**Mus musculus Fbp1 – Fructose-1,6-bisphosphatase 1 [Q9QXD6]**

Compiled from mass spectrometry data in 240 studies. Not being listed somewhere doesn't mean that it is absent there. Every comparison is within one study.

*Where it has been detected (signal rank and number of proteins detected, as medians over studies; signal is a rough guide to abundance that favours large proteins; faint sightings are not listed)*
  liver; no. 42 of 4300 (100 studies, middle half 31 to 62)
  kidney; no. 60 of 4600 (29 studies, middle half 39 to 74)
  kidney (Mus musculus with Mouse kidney parvovirus); no. 50 of 2100 (1 study)
  sperm; no. 83 of 4200 (3 studies, 82 to 140)
  primary hepatocytes; no. 100 of 4900 (2 studies, 36 to 160)
  round spermatids; no. 140 of 6100 (2 studies, 100 to 170)
  hepatocytes; no. 140 of 3900 (5 studies, 51 to 360)
  kidney cortex; no. 92 of 1700 (2 studies, 32 to 150)
  testis; no. 170 of 4400 (9 studies, middle half 130 to 290)
  kidney tubules; no. 290 of 6100 (2 studies, 240 to 350)
  glomerulus; no. 320 of 4200 (5 studies, 180 to 1300)
  1-cell embryo; no. 280 of 2000 (2 studies, 210 to 340)
  oocytes and preimplantation embryos; no. 320 of 2600 (1 study)
  2-cell embryo; no. 280 of 1800 (2 studies, 200 to 350)
  full-grown oocytes; no. 370 of 3200 (2 studies, 250 to 480)
  blood plasma (Mus musculus with Candida albicans); no. 140 of 450 (1 study)
  abscess interface (Mus musculus with Staphylococcus aureus); no. 330 of 2200 (1 study)
  intestine; no. 570 of 6000 (4 studies, 510 to 2400)
  4-cell embryo; no. 330 of 1700 (4 studies, 220 to 1300)
  urine; no. 200 of 610 (5 studies, 120 to 300)
  8-cell embryo; no. 370 of 1900 (4 studies, 280 to 1600)
  metaphase II oocytes; no. 350 of 1600 (1 study)
  MII oocytes; no. 560 of 3800 (4 studies, 180 to 1600)
  morula; no. 530 of 2400 (4 studies, 470 to 1500)
  kidney abscess (Mus musculus with Staphylococcus aureus); no. 520 of 2100 (1 study)
  oocytes; no. 530 of 2000 (8 studies, middle half 250 to 640)
  mini-oocytes; no. 940 of 6000 (1 study)
  germinal vesicle oocytes; no. 810 of 3800 (2 studies, 420 to 1200)
  late 2-cell embryo; no. 1000 of 5200 (2 studies, 640 to 1400)
  late 1-cell embryo; no. 1100 of 5200 (2 studies, 670 to 1500)
  jejunum; no. 1000 of 4500 (4 studies, 660 to 1800)
  epididymal white adipose tissue; no. 1200 of 5900 (2 studies, 1000 to 1400)
  blood serum; no. 420 of 680 (2 studies, 360 to 480)
  subcutaneous adipose tissue; no. 1300 of 6200 (2 studies, 1200 to 1400)
  visceral adipose tissue; no. 1400 of 6300 (2 studies, 1000 to 1800)
  prostate; no. 1000 of 3100 (2 studies, 660 to 1400)
  glomeruli; no. 1800 of 9700 (1 study)
  liver sinusoidal endothelial cells; no. 1500 of 6500 (1 study)
  bone marrow neutrophils; no. 1200 of 4000 (3 studies, 1200 to 2700)
  skeletal muscle; no. 1600 of 6500 (3 studies, 810 to 3200)
  blood plasma; no. 840 of 1700 (2 studies, 400 to 1300)
  kidney glomerulus; no. 1900 of 8800 (1 study)
  AML cells; no. 1600 of 5600 (1 study)
  small intestine; no. 1800 of 6000 (2 studies, 1700 to 2000)
  lung neutrophils; no. 1600 of 4000 (2 studies, 1000 to 2100)
  renal proximal tubule cells; no. 1100 of 2000 (1 study)
  back skin dermis; no. 1100 of 1900 (1 study)
  ovary; no. 2400 of 7900 (1 study)
  pancreatic islets; no. 2200 of 5900 (5 studies, 1100 to 2800)
  neuroblastoma tumor; no. 2600 of 8200 (2 studies, 2000 to 3200)
  heart; no. 2100 of 4700 (5 studies, 1200 to 2700)
  subcutaneous white adipose tissue; no. 2600 of 6900 (2 studies, 1900 to 3200)
  Paneth cells (Mus musculus with Salmonella enterica); no. 2100 of 4600 (1 study)
  Paneth cells; no. 2100 of 4600 (1 study)
  spleen; no. 2900 of 8600 (3 studies, 1600 to 5300)
  lung; no. 2800 of 5700 (4 studies, 2200 to 4400)
  liver-recruited macrophages; no. 2500 of 4600 (1 study)
  small intestine epithelium; no. 2400 of 4200 (2 studies, 1800 to 3000)
  ileum; no. 3000 of 6100 (1 study)
  blastocyst; no. 2800 of 5100 (2 studies, 2100 to 3400)
  blood myeloid cells; no. 3100 of 6000 (1 study)
  bone marrow; no. 3700 of 7600 (2 studies, 3000 to 4400)
  brown adipose tissue; no. 3700 of 7000 (2 studies, 3500 to 4000)
  pelvis; no. 3800 of 6100 (1 study)
  dorsal root ganglion; no. 4900 of 8800 (2 studies, 3300 to 6500)

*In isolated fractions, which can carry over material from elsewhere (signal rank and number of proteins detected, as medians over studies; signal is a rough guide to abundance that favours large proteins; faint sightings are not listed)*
  liver, post-nuclear supernatant; no. 15 of 3800 (1 study)
  liver, cytoplasm; no. 29 of 6600 (1 study)
  liver, membranes; no. 31 of 3500 (1 study)
  primary hepatocytes, culture medium; no. 51 of 2900 (1 study)
  hepatocytes, culture medium; no. 43 of 1400 (1 study)
  liver, extracellular vesicles; no. 44 of 1400 (1 study)
  kidney, ribosomes; no. 38 of 310 (1 study)
  liver, ribosomes; no. 39 of 280 (1 study)
  primary hepatocytes, insoluble fraction; no. 130 of 2200 (1 study)
  kidney, extracted fraction; no. 140 of 2300 (1 study)
  bone marrow, cytoplasm; no. 320 of 7300 (1 study)
  small intestine, extracellular vesicles; no. 150 of 900 (1 study)
  kidney, nuclear extract; no. 530 of 7200 (1 study)
  liver, nuclear extract; no. 600 of 6500 (1 study)
  liver, mitochondria; no. 350 of 2200 (3 studies, 70 to 510)
  liver, nucleus; no. 400 of 2800 (1 study)
  testis, 80S ribosomes; no. 300 of 1400 (1 study)
  kidney, integral membranes; no. 420 of 1700 (1 study)
  bone marrow, membranes; no. 1900 of 8500 (1 study)

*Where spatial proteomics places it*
  cytoplasm; liver

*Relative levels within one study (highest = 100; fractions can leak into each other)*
  metaphase II oocytes 100, 1-cell embryo 97, 4-cell embryo 94, 2-cell embryo 88, down to blastocyst 7
  liver 100, kidney 97, skeletal muscle 31, lung 29, down to telencephalon 22
  liver 100, kidney 77, brain 10
  kidney 100
  late 2-cell embryo 100, 4-cell embryo 99, late 1-cell embryo 90, morula 87, down to blastocyst 30
  liver 100, kidney 82, brain 13
  kidney 100, liver 70, small intestine 2, bone marrow 1, down to large intestine 1
  paw skin 100, dorsal root ganglion 87

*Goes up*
  5 days after Trypanosoma brucei brucei infection vs before infection, in haptoglobin-knockout mice, in blood plasma of haptoglobin-knockout mice: quantified only in Hp-/-, infected (n=4)
  adenine-induced chronic kidney disease vs control diet, both vehicle-treated, in tibial bone marrow of adult male C57BL/6JCrl mice: 1.6x (n=5)
  48 h vs 0 h, in mouse embryonic stem cell-derived gastruloids: quantified only in 48 h (n=3)
  72 h vs 0 h, in mouse embryonic stem cell-derived gastruloids: quantified only in 72 h (n=3)
  96 h vs 0 h, in mouse embryonic stem cell-derived gastruloids: quantified only in 96 h (n=3)
  differentiated enterocyte-like state (Wnt inhibition with IWP-2) vs crypt-like state (Wnt stimulation with CHIR99021), in mini-gut organoids grown from mouse Lgr5+ intestinal stem cells in Matrigel: 36x (n=3)
  differentiated (Wnt inhibition, IWP-2) vs crypt-like (Wnt stimulation, CHIR99021), in mini-gut organoids grown in Matrigel from mouse Lgr5+ intestinal stem cells: 38x (n=3)
  4 weeks vs 1 week of age, in kidney of C57BL/6J mice: 1.9x (n=10)
  Slc6a6 (TauT) knockout vs wild type, in Lin-negative leukemia stem cells sorted from spleens of leukemic mice: 5.6x (n=5)
  NPLC0393 vs no NPLC0393, both with CCl4, in liver of male C57BL/6 mice: 1.4x (n=3)
  long-acting glucagon analogue vs vehicle, chow diet, in liver of mice: 2x (n=4)
  long-acting glucagon analogue vs vehicle, wild type on high-fat diet, in liver of mice: 1.7x (n=4)
  postnatal day 5 vs day 2, in oocytes isolated from mouse ovaries: 5x (n=6)
  postnatal day 10 vs day 5, in oocytes isolated from mouse ovaries: 2.4x (n=6)
  dietary restriction vs ad libitum feeding, in small intestinal crypts of young mice: 1.6x (n=4)
  zygotene vs leptotene spermatocytes, in sorted male germ cells from mouse testis: 1.9x (n=3)

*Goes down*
  blastocyst vs full-grown oocyte, in blastocysts from C57BL/6J female x PWK/PhJ male mice, cultured in vitro from 8-cell embryos vs full-grown oocytes of C57BL/6J female mice: 21x (n=2)
  mTOR inhibitor (5 days) vs normal E4.5, in single pre-implantation mouse embryos: quantified only in E4.5 normal (n=4)
  Compound 27 Elovl1 inhibitor (5 days) vs vehicle, in cytoplasmic fraction of bone marrow cells from INR leukemic mice co-cultured with bone marrow endothelial cells: 3.2x (n=3)
  Compound 27 Elovl1 inhibitor (7 days) vs vehicle, in membrane fraction of bone marrow cells from INR leukemic mice co-cultured with bone marrow endothelial cells: 4.4x (n=3)
  Candida albicans infection (5 days) vs PBS injection, in flow-sorted bone marrow neutrophils of adult mice: 4x (n=3)
  treated vs untreated, in distal colon of mice: 1.9x (n=8)
  spared nerve injury vs sham, 7 days after surgery, in L3-5 dorsal root ganglia of 12-week-old female mice: 1.6x (n=6)
  spared nerve injury vs sham, 10 days after surgery, in L3-5 dorsal root ganglia of 12-week-old male mice: 1.9x (n=6)
  spared nerve injury vs sham, 14 days after surgery, in L3-5 dorsal root ganglia of 4-week-old male mice: 1.7x (n=6)
  Hpb infection (day 14) vs naive, in control mice, in duodenum of adult MCPT5WT x ST2f/f littermate control mice: 4.4x (n=4)
  Hpb infection (day 14) vs naive, in mast cell ST2 cKO mice, in duodenum of adult MCPT5Cre x ST2f/f mast cell ST2 conditional knockout mice: 4x (n=4)
  Keap1 knockdown vs wild type, in mitochondria-enriched fractions from early-passage intestinal organoids of C57BL/6 mice: 3.3x (n=3)
  unilateral ureteral obstruction vs sham operation, in kidney of adult mice: 7.8x (n=5)
  DEN-induced tumor vs saline-treated liver, in mitochondria isolated from liver of adult C3H/HeJ mice: 2.7x (n=8)
  DEN-induced tumor vs nontumor tissue of DEN-treated mice, in mitochondria isolated from liver of adult C3H/HeJ mice: 2.1x (n=9)
  SEKI melanoma xenograft cachexia vs tumour-free controls, females, in liver of BALB/c nude mice: 1.4x (n=2)
  MYC-driven hepatocellular carcinoma (MYC on) vs normal liver (MYC off), in liver of LAP-tTA/tetO-MYC mice: 7.8x (n=9)
  polypharmacy vs untreated control, in liver of aged male C57BL/6J mice: 1.6x (n=8)
  liver-specific Lonp1 knockout vs wild type, in liver of mice: 1.7x (n=3)
  hepatocyte-specific Atg7 knockout vs control, in cytoplasmic fraction of livers from 3-month-old C57BL/6 mice: 1.6x
  4F mini-oocytes (day 21) vs in vivo fully grown oocytes, in oocyte-like cells (mini-oocytes) induced in culture from mouse embryonic stem cells vs fully grown oocytes collected from ovaries of mice: 2.5x (n=3)
  8F mini-oocytes (day 21) vs in vivo fully grown oocytes, in oocyte-like cells (mini-oocytes) induced in culture from mouse embryonic stem cells vs fully grown oocytes collected from ovaries of mice: 1.8x (n=3)
  treated vs untreated, in proximal colon of mice: 1.7x (n=8)
  imiquimod with vehicle gel vs vehicle gel only, in back skin of adult mice: 11x (n=6)
  human aromatase overexpression (AROM+) vs wild type, in testis of 11-month-old male mice: 2.4x (n=3)
  Mov10l1 conditional knockout vs littermate control, in testes of adult mice: 1.8x (n=5)
  NHWD870 (4 mg/kg, 3 weeks) vs untreated, in testis of six-week-old male C57 mice: 1.5x (n=3)

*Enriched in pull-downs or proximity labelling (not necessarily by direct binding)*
  RACK2 pull-down vs beads without RACK2, in pull-downs with avidin beads from mouse liver lysate: 19x (n=2)

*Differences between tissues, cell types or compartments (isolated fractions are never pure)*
  dorsal spinal cord vs dorsal root ganglia, in Mus musculus: quantified only in DRG (n=6)
  kidney vs brain, in Mus musculus: 7.2x higher (n=2)
  kidney vs brain, in Mus musculus: 6.3x higher (n=2)
  kidney vs liver, ZT7, in Mus musculus nuclear extract: 1.9x higher (n=3)
  abscess vs cortex, 4 days post infection, in Mus musculus: 5.6x lower (n=3)
  lobule layer 8 vs lobule layer 1, in hepatocytes sorted by CD73 and E-cadherin from mouse liver: 3.7x higher (n=5)
  liver vs brain, in Mus musculus: 9.5x higher (n=2)
  liver vs brain, in Mus musculus: 7.8x higher (n=2)
  lung vs kidney, in Mus musculus: quantified only in kidney (n=3)
  lung vs liver, ZT7, in Mus musculus nuclear extract: quantified only in Liver ZT7 (n=3)
  lung vs liver, ZT10, in Mus musculus nuclear extract: quantified only in Liver ZT10 (n=3)

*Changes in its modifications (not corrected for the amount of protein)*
  Y216 phosphorylation (Q9QXD6): long-acting glucagon analogue vs vehicle, chow diet, in liver of mice: 3.7x higher (n=4)